== Os06g0286351 Os06g0286351 protein, Oryza sativa ==

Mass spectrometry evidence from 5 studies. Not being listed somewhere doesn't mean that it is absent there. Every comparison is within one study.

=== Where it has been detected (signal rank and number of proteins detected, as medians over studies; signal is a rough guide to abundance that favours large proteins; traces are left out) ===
cultured cells  no. 290 of 1900 (1 study)
shoot (Oryza sativa with Rhizoctonia solani)  no. 1300 of 4300 (1 study)
shoot  no. 1500 of 4300 (1 study)
seedling  no. 2000 of 4200 (1 study)
leaf  no. 2900 of 8200 (2 studies, 700 to 5000)